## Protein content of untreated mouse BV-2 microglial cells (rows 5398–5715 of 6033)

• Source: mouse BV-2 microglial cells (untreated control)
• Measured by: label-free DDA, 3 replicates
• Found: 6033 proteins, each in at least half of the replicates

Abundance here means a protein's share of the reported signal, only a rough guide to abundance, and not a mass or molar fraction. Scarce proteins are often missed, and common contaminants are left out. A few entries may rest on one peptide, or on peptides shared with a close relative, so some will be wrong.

gene name	description	amount (ppm)
Tcf12	Transcription factor 12	9.9
Selenot	Thioredoxin reductase-like selenoprotein T	9.9
Gm12728	Peptidyl-prolyl cis-trans isomerase	9.9
Rangrf	Ran guanine nucleotide release factor	9.9
Pick1	PRKCA-binding protein	9.9
Selenon	Selenoprotein N	9.9
Cmc2	COX assembly mitochondrial protein 2 homolog	9.9
Gtpbp2	GTP-binding protein 2	9.9
Nat2	Arylamine N-acetyltransferase 2	9.8
Pigb	GPI alpha-1,2-mannosyltransferase 3	9.8
Rars2	Probable arginine--tRNA ligase, mitochondrial	9.8
Exoc6	Exocyst complex component	9.8
Firrm	FIGNL1-interacting regulator of recombination and mitosis	9.8
Hmgxb4	HMG box domain-containing 4	9.8
Axin1	Axin-1	9.8
Sept7	Septin-7	9.8
Gramd4	GRAM domain-containing protein 4	9.8
Pole2	DNA polymerase epsilon subunit 2	9.8
Grk6	G protein-coupled receptor kinase 6	9.7
Zrsr2	U2 small nuclear ribonucleoprotein auxiliary factor 35 kDa subunit-related protein 2	9.7
Mtmr9	Myotubularin-related protein 9	9.7
Nol12	Nucleolar protein 12	9.7
Amotl1	Angiomotin-like protein 1	9.7
Glce	D-glucuronyl C5-epimerase	9.7
Mief1	Mitochondrial dynamics protein MID51	9.7
Ints6l	Integrator complex subunit 6-like	9.7
Lipe	Hormone-sensitive lipase	9.7
Insr	Insulin receptor	9.7
Gcc2	GRIP and coiled-coil domain-containing protein 2	9.7
Dennd6a	Protein DENND6A	9.7
Rad1	Cell cycle checkpoint protein RAD1	9.7
Siglec1	Sialoadhesin	9.7
Eef2kmt	Protein-lysine N-methyltransferase EEF2KMT	9.7
Spag5	Sperm-associated antigen 5	9.7
Polr3k	DNA-directed RNA polymerase III subunit RPC10	9.6
Csgalnact2	Chondroitin sulfate N-acetylgalactosaminyltransferase 2	9.6
Lmf1	Lipase maturation factor 1	9.6
Smpd2	Sphingomyelin phosphodiesterase 2	9.6
Clptm1l	Lipid scramblase CLPTM1L	9.6
Ifngr1	Interferon gamma receptor 1	9.6
Cenpe	Centromere-associated protein E	9.6
Tmem131	Transmembrane protein 131	9.6
Pwwp3a	PWWP domain-containing DNA repair factor 3A	9.6
Galnt1	Polypeptide N-acetylgalactosaminyltransferase 1	9.6
Aebp2	Zinc finger protein AEBP2	9.6
Foxred2	FAD-dependent oxidoreductase domain-containing protein 2	9.6
Wwox	WW domain-containing oxidoreductase	9.6
Ttc9c	Tetratricopeptide repeat protein 9C	9.5
Fgfr1op2	FGFR1 oncogene partner 2 homolog	9.5
Itpr3	Inositol 1,4,5-trisphosphate-gated calcium channel ITPR3	9.5
Top3b	DNA topoisomerase 3-beta-1	9.5
Phkb	Phosphorylase b kinase regulatory subunit beta	9.5
Clcn3	H(+)/Cl(-) exchange transporter 3	9.5
rp9	Retinitis pigmentosa 9 protein homolog	9.5
Etnk1	Ethanolamine kinase 1	9.5
Atad5	ATPase family AAA domain-containing protein 5	9.5
Pag1	Phosphoprotein associated with glycosphingolipid-enriched microdomains 1	9.5
Ikzf5	Zinc finger protein Pegasus	9.5
Focad	Focadhesin	9.5
Tut7	Terminal uridylyltransferase 7	9.5
Brip1	Fanconi anemia group J protein homolog	9.5
Wdr45	WD repeat domain phosphoinositide-interacting protein 4	9.5
Riok3	Serine/threonine-protein kinase RIO3	9.5
Sh3bp2	SH3 domain-binding protein 2	9.5
Tnfsf9	Tumor necrosis factor ligand superfamily member 9	9.5
Bub1	Mitotic checkpoint serine/threonine-protein kinase BUB1	9.5
Prelid1	PRELI domain-containing protein 1, mitochondrial	9.4
Daam1	Disheveled-associated activator of morphogenesis 1	9.4
Gemin7	Gem-associated protein 7	9.4
Wdr53	WD repeat-containing protein 53	9.4
Cabin1	Calcineurin binding protein 1, isoform CRA_a	9.4
Myo19	Unconventional myosin-XIX	9.4
Nfil3	Nuclear factor interleukin-3-regulated protein	9.4
Wdr7	WD repeat-containing protein 7	9.4
Zdhhc6	Palmitoyltransferase ZDHHC6	9.4
5730455P16Rik	Protein Njmu-R1	9.4
Fam3a	Protein FAM3A	9.3
Vps13d	Vacuolar protein sorting 13D	9.3
Mindy2	Ubiquitin carboxyl-terminal hydrolase MINDY-2	9.3
Slc12a7	Solute carrier family 12 member 7	9.3
B4galt6	Beta-1,4-galactosyltransferase 6	9.3
Kdm4a	Lysine-specific demethylase 4A	9.3
Crtc1	CREB-regulated transcription coactivator 1	9.3
Psen1	Presenilin-1	9.3
Slc20a1	Sodium-dependent phosphate transporter 1	9.3
Cyria	CYFIP-related Rac1 interactor A	9.3
Engase	Cytosolic endo-beta-N-acetylglucosaminidase	9.3
Tmem68	DGAT1/2-independent enzyme synthesizing storage lipids	9.2
Med14	Mediator of RNA polymerase II transcription subunit 14	9.2
Stard4	StAR-related lipid transfer protein 4	9.2
Snx7	Sorting nexin-7	9.2
Gmfg	Glia maturation factor gamma	9.2
Gzf1	GDNF-inducible zinc finger protein 1	9.2
Dock5	Dedicator of cytokinesis protein 5	9.2
Mia3	Transport and Golgi organization protein 1 homolog	9.2
Acox1	Peroxisomal acyl-coenzyme A oxidase 1	9.2
Top1mt	DNA topoisomerase I, mitochondrial	9.2
Tmem147	BOS complex subunit TMEM147	9.2
Mettl2	tRNA N(3)-cytidine methyltransferase METTL2	9.1
Sos1	Son of sevenless homolog 1	9.1
B3GNT2	N-acetyllactosaminide beta-1,3-N-acetylglucosaminyltransferase 2	9.1
Recql	ATP-dependent DNA helicase Q1	9.1
Arhgap12	Rho GTPase-activating protein 12	9.1
Zcchc4	rRNA N(6)-adenosine-methyltransferase ZCCHC4	9.1
Cfap418	Cilia- and flagella-associated protein 418	9.1
Pptc7	Protein phosphatase PTC7 homolog	9.1
Znf592	Zinc finger protein 592	9
Sdc3	Syndecan-3	9
Pkn2	Serine/threonine-protein kinase N2	9
Atf7ip	Activating transcription factor 7-interacting protein 1	9
Stxbp3	Syntaxin-binding protein 3	9
Pomt1	Protein O-mannosyl-transferase 1	9
Smdt1	Essential MCU regulator, mitochondrial	9
Ears2	Nondiscriminating glutamyl-tRNA synthetase EARS2, mitochondrial	9
Myo7a	Unconventional myosin-VIIa	9
Serinc1	Serine incorporator 1	9
Whr1	Winged helix repair factor 1	9
Carmil1	F-actin-uncapping protein LRRC16A	9
Smg6	Telomerase-binding protein EST1A	9
Kif3b	Kinesin-like protein KIF3B	9
Ttc13	Tetratricopeptide repeat domain 13	8.9
Dtl	Denticleless protein homolog	8.9
Gripap1	GRIP1-associated protein 1	8.9
Trmt11	tRNA (guanine(10)-N2)-methyltransferase homolog	8.9
Ldlr	Low-density lipoprotein receptor	8.9
Rrn3	RNA polymerase I-specific transcription initiation factor RRN3	8.9
Diaph3	Protein diaphanous homolog 3	8.9
Cenpb	Major centromere autoantigen B	8.9
Chtf8	Chromosome transmission fidelity protein 8 homolog	8.9
Znf143	Zinc finger protein 143	8.9
Med8	Mediator of RNA polymerase II transcription subunit 8	8.9
Mark3	MAP/microtubule affinity-regulating kinase 3	8.9
Mpnd	MPN domain-containing protein	8.9
Zmynd11	Zinc finger MYND domain-containing protein 11	8.9
Rnaseh1	Ribonuclease H1	8.9
Apaf1	Apoptotic protease-activating factor 1	8.8
Ammecr1l	AMMECR1-like protein	8.8
Pf4	Platelet factor 4	8.8
Nfrkb	Nuclear factor related to kappa-B-binding protein	8.8
Znf277	Zinc finger protein 277	8.8
Fibp	Acidic fibroblast growth factor intracellular-binding protein	8.8
Dipk2a	Divergent protein kinase domain 2A	8.8
Plpp1	Phospholipid phosphatase 1	8.8
Fam120c	Constitutive coactivator of PPAR-gamma-like protein 2	8.8
Kifc5b	Kinesin-like protein	8.8
Med4	Mediator of RNA polymerase II transcription subunit 4	8.8
Actr8	Actin-related protein 8	8.7
Q8C708	Transmembrane protein C16orf54 homolog	8.7
Smg7	Nonsense-mediated mRNA decay factor SMG7	8.7
Fcsk	L-fucose kinase	8.7
Fig4	Polyphosphoinositide phosphatase	8.7
Twnk	Twinkle mtDNA helicase	8.7
Znf598	E3 ubiquitin-protein ligase ZNF598	8.7
Terf2	Telomeric repeat-binding factor 2	8.7
Ncoa6	Nuclear receptor coactivator 6	8.7
Mpg	DNA-3-methyladenine glycosylase	8.7
Lipt1	Lipoyl amidotransferase LIPT1, mitochondrial	8.7
Ubap1	Ubiquitin-associated protein 1	8.7
Arhgap31	Rho GTPase-activating protein 31	8.7
Golga7	Golgin subfamily A member 7	8.6
Appl1	DCC-interacting protein 13-alpha	8.6
Cnep1r1	Nuclear envelope phosphatase-regulatory subunit 1	8.6
Pomgnt2	Protein O-linked-mannose beta-1,4-N-acetylglucosaminyltransferase 2	8.6
Armc9	LisH domain-containing protein ARMC9	8.6
Tsc2	Tuberin	8.6
Asap1	Arf-GAP with SH3 domain, ANK repeat and PH domain-containing protein 1	8.6
Triobp	TRIO and F-actin-binding protein	8.6
Exd2	Exonuclease 3'-5' domain-containing protein 2	8.6
Usp18	Ubl carboxyl-terminal hydrolase 18	8.6
Foxo3	Forkhead box protein O3	8.6
Tgs1	Trimethylguanosine synthase	8.6
Clstn1	Calsyntenin-1	8.6
Ankrd54	Ankyrin repeat domain-containing protein 54	8.5
Tsen54	tRNA-splicing endonuclease subunit Sen54	8.5
Q80X32	UPF0461 protein C5orf24 homolog	8.5
Sdc4	Syndecan-4	8.5
Bnip2	BCL2/adenovirus E1B 19 kDa protein-interacting protein 2	8.5
Pfkfb3	6-phosphofructo-2-kinase/fructose-2,6-biphosphatase 3	8.5
Dhrs3	Short-chain dehydrogenase/reductase 3	8.5
Zmiz1	Zinc finger MIZ domain-containing protein 1	8.5
Dab2ip	Disabled homolog 2-interacting protein	8.5
Usb1	U6 snRNA phosphodiesterase 1	8.5
Gas2l3	GAS2-like protein 3	8.5
Slc25a33	Solute carrier family 25 member 33	8.5
Cd37	Tetraspanin	8.5
Ogg1	N-glycosylase/DNA lyase	8.5
Cenpq	Centromere protein Q	8.5
Bptf	Bromodomain PHD finger transcription factor	8.4
Prdm2	PR domain-containing 2, with ZNF domain	8.4
Uhrf2	E3 ubiquitin-protein ligase UHRF2	8.4
Tada3	Transcriptional adapter 3	8.4
Kif21b	Kinesin-like protein KIF21B	8.4
Vcpkmt	Protein N-lysine methyltransferase METTL21D	8.4
Tm2d3	TM2 domain-containing protein 3	8.4
Znrf2	E3 ubiquitin-protein ligase ZNRF2	8.4
Slc25a15	Mitochondrial ornithine transporter 1	8.4
Taf8	Transcription initiation factor TFIID subunit 8	8.4
Isg20	Interferon-stimulated gene 20 kDa protein	8.3
Arfgef3	Brefeldin A-inhibited guanine nucleotide-exchange protein 3	8.3
Llgl1	Lethal(2) giant larvae protein homolog 1	8.3
Tbc1d10b	TBC1 domain family member 10B	8.3
Itm2c	Integral membrane protein 2C	8.3
Mapk7	Mitogen-activated protein kinase 7	8.3
Diablo	Diablo IAP-binding mitochondrial protein	8.3
Epb41l5	Band 4.1-like protein 5	8.3
Mib1	E3 ubiquitin-protein ligase MIB1	8.3
Pcf11	Pre-mRNA cleavage complex 2 protein Pcf11	8.3
Aplp2	Amyloid-like protein 2	8.3
Mzt2	Mitotic-spindle organizing protein 2	8.3
Pik3cb	Phosphatidylinositol 4,5-bisphosphate 3-kinase catalytic subunit beta isoform	8.2
Prex1	Phosphatidylinositol 3,4,5-trisphosphate-dependent Rac exchanger 1 protein	8.2
Tfdp1	Transcription factor Dp-1	8.2
Alg1	Chitobiosyldiphosphodolichol beta-mannosyltransferase	8.2
Tubgcp3	Gamma-tubulin complex component 3	8.2
Kat8	Histone acetyltransferase KAT8	8.2
Rnf149	E3 ubiquitin-protein ligase RNF149	8.2
Def8	Differentially expressed in FDCP 8	8.2
Maco1	Macoilin	8.2
Agpat2	1-acyl-sn-glycerol-3-phosphate acyltransferase beta	8.2
Hspa4l	Heat shock 70 kDa protein 4L	8.2
Lrsam1	E3 ubiquitin-protein ligase LRSAM1	8.2
Lrrc8c	Volume-regulated anion channel subunit LRRC8C	8.1
Samd4b	Protein Smaug homolog 2	8.1
Epdr1	Mammalian ependymin-related protein 1	8.1
Arid4b	AT-rich interactive domain-containing protein 4B	8.1
Kdm1b	Lysine-specific histone demethylase 1B	8.1
Procr	Endothelial protein C receptor	8.1
Heatr6	HEAT repeat-containing protein 6	8.1
Spop	Speckle-type POZ protein	8.1
Lrrc75a	Leucine-rich repeat-containing protein 75A	8.1
Deptor	DEP domain-containing mTOR-interacting protein	8.1
Ythdc2	3'-5' RNA helicase YTHDC2	8.1
Lztr1	Leucine-zipper-like transcriptional regulator 1	8.1
Tmem126b	Complex I assembly factor TMEM126B, mitochondrial	8
Mef2a	Myocyte-specific enhancer factor 2A	8
Cnnm3	Metal transporter CNNM3	8
Slc25a28	Mitoferrin-2	8
Bloc1s2	Biogenesis of lysosome-related organelles complex 1 subunit 2	8
Appbp2	Amyloid protein-binding protein 2	8
Bcl2l11	Bcl-2-like protein 11	8
Lrrc8d	Volume-regulated anion channel subunit LRRC8D	8
Cars2	Probable cysteine--tRNA ligase, mitochondrial	8
Tsr3	18S rRNA aminocarboxypropyltransferase	8
Sestd1	SEC14 domain and spectrin repeat-containing protein 1	8
Taok2	Serine/threonine-protein kinase TAO2	8
Kdm4b	Lysine-specific demethylase 4B	8
Xiap	E3 ubiquitin-protein ligase XIAP	8
Hjurp	Holliday junction recognition protein	7.9
Ubtd1	Ubiquitin domain-containing protein 1	7.9
Gtpbp8	GTP-binding protein 8	7.9
Casp6	Caspase-6	7.9
Hrob	Homologous recombination OB-fold protein	7.9
4931406P16Rik	RIKEN cDNA 4931406P16 gene	7.9
Armc5	Armadillo repeat-containing protein 5	7.9
Cytip	Cytohesin-interacting protein	7.9
Polr2d	DNA-directed RNA polymerase II subunit RPB4	7.9
Tfb2m	Dimethyladenosine transferase 2, mitochondrial	7.8
Itprip	Inositol 1,4,5-trisphosphate receptor-interacting protein	7.8
Lrrc58	Leucine-rich repeat-containing protein 58	7.8
Pcnt	Pericentrin	7.8
Dxo	Decapping and exoribonuclease protein	7.8
Lnx2	Ligand of Numb protein X 2	7.8
Chuk	Inhibitor of nuclear factor kappa-B kinase subunit alpha	7.8
Acbd6	Acyl-CoA-binding domain-containing protein 6	7.8
Clasrp	CLK4-associating serine/arginine rich protein	7.8
Ptar1	Protein prenyltransferase alpha subunit repeat-containing 1	7.7
Rint1	RAD50-interacting protein 1	7.7
Fosl1	Fos-related antigen 1	7.7
Entpd1	Ectonucleoside triphosphate diphosphohydrolase 1	7.7
Samsn1	SAM domain-containing protein SAMSN-1	7.7
Lilrb4b	Leukocyte immunoglobulin-like receptor subfamily B member 4B	7.7
Setdb1	Histone-lysine N-methyltransferase	7.7
Kdm8	Bifunctional peptidase and arginyl-hydroxylase JMJD5	7.7
Prdm10	PR domain zinc finger protein 10	7.7
Cdipt	CDP-diacylglycerol--inositol 3-phosphatidyltransferase	7.7
Med24	Mediator of RNA polymerase II transcription subunit 24	7.7
Nf1	Neurofibromin	7.7
Pacs2	Phosphofurin acidic cluster sorting protein 2	7.7
Tap2	Antigen peptide transporter 2	7.6
Ppp2r3c	Serine/threonine-protein phosphatase 2A regulatory subunit B'' subunit gamma	7.6
Bsdc1	BSD domain-containing protein 1	7.6
Dop1a	Protein DOP1A	7.6
Mau2	MAU2 chromatid cohesion factor homolog	7.6
Rimoc1	RAB7A-interacting MON1-CCZ1 complex subunit 1	7.6
Hps5	BLOC-2 complex member HPS5	7.6
Tfeb	Transcription factor EB	7.6
Ankrd49	Ankyrin repeat domain-containing protein 49	7.6
Alkbh6	Probable RNA/DNA demethylase ALKBH6	7.6
Chd2	Chromodomain-helicase-DNA-binding protein 2	7.5
Dhx34	Probable ATP-dependent RNA helicase DHX34	7.5
Mpv17l2	Mpv17-like protein 2	7.5
Nbas	Neuroblastoma-amplified sequence	7.5
Rabepk	Rab9 effector protein with kelch motifs	7.5
Ep400	E1A-binding protein p400	7.5
Pard6b	Partitioning defective 6 homolog beta	7.5
Fam118a	Protein FAM118A	7.5
Zfp217	Zinc finger protein 217	7.4
Taf4	TATA-box binding protein associated factor 4	7.4
Arf2	ADP-ribosylation factor 2	7.4
Heatr5a	HEAT repeat-containing protein 5A	7.4
Adam9	Disintegrin and metalloproteinase domain-containing protein 9	7.4
Rin3	Ras and Rab interactor 3	7.4
Dcaf12	DDB1- and CUL4-associated factor 12	7.4
Mvk	Mevalonate kinase	7.4
Dock4	Dedicator of cytokinesis protein 4	7.4
Q8C3W1	Uncharacterized protein C1orf198 homolog	7.3
Kif1c	Kinesin-like protein KIF1C	7.3
Secisbp2	Selenocysteine insertion sequence-binding protein 2	7.3
Herc2	E3 ubiquitin-protein ligase HERC2	7.3
Lpcat2	Lysophosphatidylcholine acyltransferase 2	7.3
Kat2a	Histone acetyltransferase KAT2A	7.3
Ndor1	NADPH-dependent diflavin oxidoreductase 1	7.3
Brat1	Integrator complex assembly factor BRAT1	7.3
Ankrd44	Serine/threonine-protein phosphatase 6 regulatory ankyrin repeat subunit B	7.3
Tube1	Tubulin epsilon chain	7.3
Dcaf4	DDB1 and CUL4-associated factor 4	7.3
Rmc1	Regulator of MON1-CCZ1 complex	7.3
Coq3	Ubiquinone biosynthesis O-methyltransferase, mitochondrial	7.3